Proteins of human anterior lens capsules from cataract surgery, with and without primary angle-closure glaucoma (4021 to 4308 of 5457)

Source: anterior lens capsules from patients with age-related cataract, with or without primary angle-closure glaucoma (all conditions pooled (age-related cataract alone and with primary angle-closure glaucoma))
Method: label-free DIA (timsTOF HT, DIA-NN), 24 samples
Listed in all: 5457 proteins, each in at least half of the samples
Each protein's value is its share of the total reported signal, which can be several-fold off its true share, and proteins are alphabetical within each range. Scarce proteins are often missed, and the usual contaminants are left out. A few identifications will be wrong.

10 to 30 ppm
gene name,protein id,name
AASS,Q9UDR5,"Alpha-aminoadipic semialdehyde synthase, mitochondrial"
ABAT,P80404,"4-aminobutyrate aminotransferase, mitochondrial"
AGAP3,Q96P47,"Arf-GAP with GTPase, ANK repeat and PH domain-containing protein 3"
AGPAT5,Q9NUQ2,1-acyl-sn-glycerol-3-phosphate acyltransferase epsilon
AHCYL2,Q96HN2,Adenosylhomocysteinase 3
AIFM2,Q9BRQ8,Ferroptosis suppressor protein 1
AK5,Q9Y6K8,Adenylate kinase isoenzyme 5
ALG6,Q9Y672,"Dolichyl pyrophosphate Man9GlcNAc2 alpha-1,3-glucosyltransferase"
ALKBH4,Q9NXW9,Alpha-ketoglutarate-dependent dioxygenase alkB homolog 4
ALS2,Q96Q42,Alsin
APH1B,Q8WW43,Gamma-secretase subunit APH-1B
ARHGAP5,Q13017,Rho GTPase-activating protein 5
ASNS,P08243,Asparagine synthetase [glutamine-hydrolyzing]
ATXN3,P54252,Ataxin-3
AUP1,Q9Y679,Lipid droplet-regulating VLDL assembly factor AUP1
B2M,P61769,Beta-2-microglobulin
BBS2,Q9BXC9,BBSome complex member BBS2
BBS7,Q8IWZ6,BBSome complex member BBS7
BMP7,P18075,Bone morphogenetic protein 7
BRD3,Q15059,Bromodomain-containing protein 3
C4BPB,P20851,C4b-binding protein beta chain
CA11,O75493,Carbonic anhydrase-related protein 11
CAB39L,Q9H9S4,Calcium-binding protein 39-like
CACNA2D1,P54289,Voltage-dependent calcium channel subunit alpha-2/delta-1
CAMSAP2,Q08AD1,Calmodulin-regulated spectrin-associated protein 2
CBL,P22681,E3 ubiquitin-protein ligase CBL
CD46,P15529,Membrane cofactor protein
CDK11B,P21127,Cyclin-dependent kinase 11B
CDK18,Q07002,Cyclin-dependent kinase 18
CDK4,P11802,Cyclin-dependent kinase 4
CDKN1B,P46527,Cyclin-dependent kinase inhibitor 1B
CDKN1C,P49918,Cyclin-dependent kinase inhibitor 1C
CDYL,Q9Y232,Chromodomain Y-like protein
CFAP298,P57076,Cilia- and flagella-associated protein 298
CHERP,Q8IWX8,Calcium homeostasis endoplasmic reticulum protein
CHP1,Q99653,Calcineurin B homologous protein 1
CHPF,Q8IZ52,Chondroitin sulfate synthase 2
CHST6,Q9GZX3,Carbohydrate sulfotransferase 6
CLIC4,Q9Y696,Chloride intracellular channel protein 4
CLPTM1L,Q96KA5,Lipid scramblase CLPTM1L
CLPX,O76031,"ATP-dependent clpX-like chaperone, mitochondrial"
CLUH,O75153,Clustered mitochondria protein homolog
CMC2,Q9NRP2,COX assembly mitochondrial protein 2 homolog
COG1,Q8WTW3,Conserved oligomeric Golgi complex subunit 1
COG5,Q9UP83,Conserved oligomeric Golgi complex subunit 5
COG7,P83436,Conserved oligomeric Golgi complex subunit 7
COL6A1,P12109,Collagen alpha-1(VI) chain
COPZ1,P61923,Coatomer subunit zeta-1
COX11,Q9Y6N1,"Cytochrome c oxidase assembly protein COX11, mitochondrial"
COX6B1,P14854,Cytochrome c oxidase subunit 6B1
CPN1,P15169,Carboxypeptidase N catalytic chain
CPSF1,Q10570,Cleavage and polyadenylation specificity factor subunit 1
CPSF2,Q9P2I0,Cleavage and polyadenylation specificity factor subunit 2
CPSF3,Q9UKF6,Cleavage and polyadenylation specificity factor subunit 3
CRIM1,Q9NZV1,Cysteine-rich motor neuron 1 protein
CUL7,Q14999,Cullin-7
DHX29,Q7Z478,ATP-dependent RNA helicase DHX29
DIAPH1,O60610,Protein diaphanous homolog 1
DIPK1C,Q0P6D2,Divergent protein kinase domain 1C
DKK3,Q9UBP4,Dickkopf-related protein 3
DMXL2,Q8TDJ6,DmX-like protein 2
DNAAF10,Q96MX6,Dynein axonemal assembly factor 10
DOCK1,Q14185,Dedicator of cytokinesis protein 1
DOCK9,Q9BZ29,Dedicator of cytokinesis protein 9
DPYSL3,Q14195,Dihydropyrimidinase-related protein 3
DTNB,O60941,Dystrobrevin beta
DTNBP1,Q96EV8,Dysbindin
ECM1,Q16610,Extracellular matrix protein 1
EI24,O14681,Etoposide-induced protein 2.4 homolog
EMC6,Q9BV81,ER membrane protein complex subunit 6
EXOSC10,Q01780,Exosome complex component 10
EXOSC7,Q15024,Exosome complex component RRP42
F12,P00748,Coagulation factor XII
FABP4,P15090,"Fatty acid-binding protein, adipocyte"
FAM98A,Q8NCA5,Protein FAM98A
FCN3,O75636,Ficolin-3
FDFT1,P37268,Squalene synthase
FGFBP2,Q9BYJ0,Fibroblast growth factor-binding protein 2
FIG4,Q92562,Polyphosphoinositide phosphatase
FLNC,Q14315,Filamin-C
FPGT,O14772,Fucose-1-phosphate guanylyltransferase
GAL3ST4,Q96RP7,Galactose-3-O-sulfotransferase 4
GET1,O00258,Guided entry of tail-anchored proteins factor 1
GFER,P55789,FAD-linked sulfhydryl oxidase ALR
GGA2,Q9UJY4,ADP-ribosylation factor-binding protein GGA2
GK,P32189,Glycerol kinase
GLDN,Q6ZMI3,Gliomedin
GNPAT,O15228,Dihydroxyacetone phosphate acyltransferase
GOLGA2,Q08379,Golgin subfamily A member 2
GOLGA5,Q8TBA6,Golgin subfamily A member 5
GOLPH3,Q9H4A6,Golgi phosphoprotein 3
GPN1,Q9HCN4,GPN-loop GTPase 1
GPRC5B,Q9NZH0,G-protein coupled receptor family C group 5 member B
GRM3,Q14832,Metabotropic glutamate receptor 3
GTF2F2,P13984,General transcription factor IIF subunit 2
GTF3C1,Q12789,General transcription factor 3C polypeptide 1
GTF3C4,Q9UKN8,General transcription factor 3C polypeptide 4
HACL1,Q9UJ83,2-hydroxyacyl-CoA lyase 1
HOMER3,Q9NSC5,Homer protein homolog 3
HPF1,Q9NWY4,Histone PARylation factor 1
HPS6,Q86YV9,BLOC-2 complex member HPS6
HS3ST1,O14792,Heparan sulfate glucosamine 3-O-sulfotransferase 1
ICAM1,P05362,Intercellular adhesion molecule 1
IDI1,Q13907,Isopentenyl-diphosphate Delta-isomerase 1
IFRD1,O00458,Interferon-related developmental regulator 1
IGHV3-15,A0A0B4J1V0,Immunoglobulin heavy variable 3-15
IGKV1-39/IGKV1D-39,P01597,Immunoglobulin kappa variable 1-39
IGSF8,Q969P0,Immunoglobulin superfamily member 8
IQSEC1,Q6DN90,IQ motif and SEC7 domain-containing protein 1
ISCA1,Q9BUE6,"Iron-sulfur cluster assembly 1 homolog, mitochondrial"
ISLR,O14498,Immunoglobulin superfamily containing leucine-rich repeat protein
ITGA7,Q13683,Integrin alpha-7
ITSN1,Q15811,Intersectin-1
IWS1,Q96ST2,Protein IWS1 homolog
KIF13A,Q9H1H9,Kinesin-like protein KIF13A
KIF1B,O60333,Kinesin-like protein KIF1B
KIFBP,Q96EK5,KIF-binding protein
KPNA4,O00629,Importin subunit alpha-3
L3HYPDH,Q96EM0,Trans-3-hydroxy-L-proline dehydratase
LBP,P18428,Lipopolysaccharide-binding protein
LCN2,P80188,Neutrophil gelatinase-associated lipocalin
LGALS7,P47929,Galectin-7
LPA,P08519,Apolipoprotein(a)
LRG1,P02750,Leucine-rich alpha-2-glycoprotein
LRWD1,Q9UFC0,Leucine-rich repeat and WD repeat-containing protein 1
LTBP1,Q14766,Latent-transforming growth factor beta-binding protein 1
LYRM7,Q5U5X0,Complex III assembly factor LYRM7
MAB21L1,Q13394,Putative nucleotidyltransferase MAB21L1
MACROD2,A1Z1Q3,ADP-ribose glycohydrolase MACROD2
MAPKAPK2,P49137,MAP kinase-activated protein kinase 2
MARK3,P27448,MAP/microtubule affinity-regulating kinase 3
MDN1,Q9NU22,Midasin
MET,P08581,Hepatocyte growth factor receptor
METTL3,Q86U44,N(6)-adenosine-methyltransferase catalytic subunit METTL3
MFAP2,P55001,Microfibrillar-associated protein 2
MNDA,P41218,Myeloid cell nuclear differentiation antigen
MPZ,P25189,Myelin protein P0
MRPL51,Q4U2R6,Large ribosomal subunit protein mL51
MRPS14,O60783,Small ribosomal subunit protein uS14m
MRPS18B,Q9Y676,Small ribosomal subunit protein mS40
MRPS21,P82921,Small ribosomal subunit protein bS21m
MRTFB,Q9ULH7,Myocardin-related transcription factor B
MTARC1,Q5VT66,Mitochondrial amidoxime-reducing component 1
MTM1,Q13496,Myotubularin
MTMR12,Q9C0I1,Myotubularin-related protein 12
MTMR9,Q96QG7,Myotubularin-related protein 9
MYLK,Q15746,"Myosin light chain kinase, smooth muscle"
NDC1,Q9BTX1,Nucleoporin NDC1
NDUFAF5,Q5TEU4,"Arginine-hydroxylase NDUFAF5, mitochondrial"
NECAP1,Q8NC96,Adaptin ear-binding coat-associated protein 1
NFKB1,P19838,Nuclear factor NF-kappa-B p105 subunit
NFKB2,Q00653,Nuclear factor NF-kappa-B p100 subunit
NFKBIA,P25963,NF-kappa-B inhibitor alpha
NHSL1,Q5SYE7,NHS-like protein 1
NKIRAS1,Q9NYS0,NF-kappa-B inhibitor-interacting Ras-like protein 1
NMRK1,Q9NWW6,Nicotinamide riboside kinase 1
NOLC1,Q14978,Nucleolar and coiled-body phosphoprotein 1
NRF1,Q16656,Nuclear respiratory factor 1
NUB1,Q9Y5A7,NEDD8 ultimate buster 1
NUDCD3,Q8IVD9,NudC domain-containing protein 3
NUDT19,A8MXV4,Acyl-coenzyme A diphosphatase NUDT19
NUFIP2,Q7Z417,FMR1-interacting protein NUFIP2
OMA1,Q96E52,"Metalloendopeptidase OMA1, mitochondrial"
ORMDL3,Q8N138,ORM1-like protein 3
OSBPL8,Q9BZF1,Oxysterol-binding protein-related protein 8
OSCP1,Q8WVF1,Protein OSCP1
OVCA2,Q8WZ82,Esterase OVCA2
PAAF1,Q9BRP4,Proteasomal ATPase-associated factor 1
PAF1,Q8N7H5,RNA polymerase II-associated factor 1 homolog
PAFAH2,Q99487,"Platelet-activating factor acetylhydrolase 2, cytoplasmic"
PALLD,Q8WX93,Palladin
PARS2,Q7L3T8,"Probable proline--tRNA ligase, mitochondrial"
PDCD5,O14737,Programmed cell death protein 5
PDCL,Q13371,Phosducin-like protein
PDCL3,Q9H2J4,Phosducin-like protein 3
PDS5A,Q29RF7,Sister chromatid cohesion protein PDS5 homolog A
PEX11B,O96011,Peroxisomal membrane protein 11B
PGAP1,Q75T13,GPI inositol-deacylase
PHYHIP,Q92561,Phytanoyl-CoA hydroxylase-interacting protein
PIGR,P01833,Polymeric immunoglobulin receptor
PIGU,Q9H490,GPI-anchor transamidase component PIGU
PIP4P1,Q86T03,"Type 1 phosphatidylinositol 4,5-bisphosphate 4-phosphatase"
PLCD4,Q9BRC7,"1-phosphatidylinositol 4,5-bisphosphate phosphodiesterase delta-4"
PLEKHM2,Q8IWE5,Pleckstrin homology domain-containing family M member 2
PLSCR4,Q9NRQ2,Phospholipid scramblase 4
PNN,Q9H307,Pinin
POGLUT2,Q6UW63,Protein O-glucosyltransferase 2
POGZ,Q7Z3K3,Pogo transposable element with ZNF domain
POLB,P06746,DNA polymerase beta
POLDIP2,Q9Y2S7,Polymerase delta-interacting protein 2
PPFIA1,Q13136,Liprin-alpha-1
PPP4R1,Q8TF05,Serine/threonine-protein phosphatase 4 regulatory subunit 1
PRKAG2,Q9UGJ0,5'-AMP-activated protein kinase subunit gamma-2
PRKD2,Q9BZL6,Serine/threonine-protein kinase D2
PRMT3,O60678,Protein arginine N-methyltransferase 3
PSMG1,O95456,Proteasome assembly chaperone 1
PTDSS1,P48651,Phosphatidylserine synthase 1
PTPRS,Q13332,Receptor-type tyrosine-protein phosphatase S
PXN,P49023,Paxillin
QTRT1,Q9BXR0,Queuine tRNA-ribosyltransferase catalytic subunit 1
RAP2A,P10114,Ras-related protein Rap-2a
RBMXL1,Q96E39,"RNA binding motif protein, X-linked-like-1"
RETREG2,Q8NC44,Reticulophagy regulator 2
RIPOR1,Q6ZS17,Rho family-interacting cell polarization regulator 1
RNF40,O75150,E3 ubiquitin-protein ligase BRE1B
RNF7,Q9UBF6,RING-box protein 2
ROR1,Q01973,Inactive tyrosine-protein kinase transmembrane receptor ROR1
RPTOR,Q8N122,Regulatory-associated protein of mTOR
RTF1,Q92541,RNA polymerase-associated protein RTF1 homolog
RTKN,Q9BST9,Rhotekin
RTN4IP1,Q8WWV3,"NAD(P)H oxidoreductase RTN4IP1, mitochondrial"
SART1,O43290,U4/U6.U5 tri-snRNP-associated protein 1
SCYL2,Q6P3W7,SCY1-like protein 2
SEC14L4,Q9UDX3,SEC14-like protein 4
SEC16A,O15027,Protein transport protein Sec16A
SEC61G,P60059,Protein transport protein Sec61 subunit gamma
SELENOH,Q8IZQ5,Selenoprotein H
SELENOM,Q8WWX9,Selenoprotein M
SEPTIN5,Q99719,Septin-5
SETD3,Q86TU7,Actin-histidine N-methyltransferase
SF3B4,Q15427,Splicing factor 3B subunit 4
SF3B5,Q9BWJ5,Splicing factor 3B subunit 5
SFXN2,Q96NB2,Sideroflexin-2
SIAE,Q9HAT2,Sialate O-acetylesterase
SLC23A2,Q9UGH3,Solute carrier family 23 member 2
SLC25A46,Q96AG3,Mitochondrial outer membrane protein SLC25A46
SLC27A3,Q5K4L6,Long-chain fatty acid transport protein 3
SLC30A9,Q6PML9,"Proton-coupled zinc antiporter SLC30A9, mitochondrial"
SLC35B2,Q8TB61,Adenosine 3'-phospho 5'-phosphosulfate transporter 1
SLC41A3,Q96GZ6,Solute carrier family 41 member 3
SLC44A1,Q8WWI5,Choline transporter-like protein 1
SLC67A1,Q96BI1,Solute carrier family 67 member A1
SLC9A2,Q9UBY0,Sodium/hydrogen exchanger 2
SMNDC1,O75940,Survival of motor neuron-related-splicing factor 30
SMPD1,P17405,Sphingomyelin phosphodiesterase
SMPD4,Q9NXE4,Sphingomyelin phosphodiesterase 4
SNAP91,O60641,Clathrin coat assembly protein AP180
SNAPIN,O95295,SNARE-associated protein Snapin
SNTB1,Q13884,Beta-1-syntrophin
SNX29,Q8TEQ0,Sorting nexin-29
SPG11,Q96JI7,Spatacsin
SQSTM1,Q13501,Sequestosome-1
SRP19,P09132,Signal recognition particle 19 kDa protein
STK38,Q15208,Serine/threonine-protein kinase 38
SUGP2,Q8IX01,SURP and G-patch domain-containing protein 2
SVIP,Q8NHG7,Small VCP/p97-interacting protein
SYMPK,Q92797,Symplekin
TACO1,Q9BSH4,Translational activator of cytochrome c oxidase 1
TAMM41,Q96BW9,"Phosphatidate cytidylyltransferase, mitochondrial"
TAPT1,Q6NXT6,Transmembrane anterior posterior transformation protein 1 homolog
TBC1D2,Q9BYX2,TBC1 domain family member 2A
TBC1D22A,Q8WUA7,TBC1 domain family member 22A
TBCE,Q15813,Tubulin-specific chaperone E
TBCEL,Q5QJ74,Tubulin-specific chaperone cofactor E-like protein
TFIP11,Q9UBB9,Tuftelin-interacting protein 11
TGFBRAP1,Q8WUH2,Transforming growth factor-beta receptor-associated protein 1
THNSL2,Q86YJ6,Threonine synthase-like 2
THOC3,Q96J01,THO complex subunit 3
THOC6,Q86W42,THO complex subunit 6
TLR3,O15455,Toll-like receptor 3
TMEM30A,Q9NV96,Cell cycle control protein 50A
TOR1AIP2,Q8NFQ8,Torsin-1A-interacting protein 2
TOR2A,Q5JU69,Torsin-2A
TOR3A,Q9H497,Torsin-3A
TPRG1L,Q5T0D9,Tumor protein p63-regulated gene 1-like protein
TRAF2,Q12933,TNF receptor-associated factor 2
TTC28,Q96AY4,Tetratricopeptide repeat protein 28
TTC7A,Q9ULT0,Tetratricopeptide repeat protein 7A
TUBB3,Q13509,Tubulin beta-3 chain
TYMP,P19971,Thymidine phosphorylase
UBASH3B,Q8TF42,Ubiquitin-associated and SH3 domain-containing protein B
UBE2H,P62256,Ubiquitin-conjugating enzyme E2 H
UNC119B,A6NIH7,Protein unc-119 homolog B
USP46,P62068,Ubiquitin carboxyl-terminal hydrolase 46
UXS1,Q8NBZ7,UDP-glucuronic acid decarboxylase 1
VAMP4,O75379,Vesicle-associated membrane protein 4
VAV3,Q9UKW4,Guanine nucleotide exchange factor VAV3
VPS52,Q8N1B4,Vacuolar protein sorting-associated protein 52 homolog
WDR54,Q9H977,WD repeat-containing protein 54
WIPF2,Q8TF74,WAS/WASL-interacting protein family member 2
XRCC1,P18887,DNA repair protein XRCC1
XRN1,Q8IZH2,5'-3' exoribonuclease 1
YTHDC2,Q9H6S0,3'-5' RNA helicase YTHDC2
YTHDF2,Q9Y5A9,YTH domain-containing family protein 2
ZC2HC1A,Q96GY0,Zinc finger C2HC domain-containing protein 1A
ZC3H7B,Q9UGR2,Zinc finger CCCH domain-containing protein 7B
ZFYVE26,Q68DK2,Zinc finger FYVE domain-containing protein 26
ZW10,O43264,Centromere/kinetochore protein zw10 homolog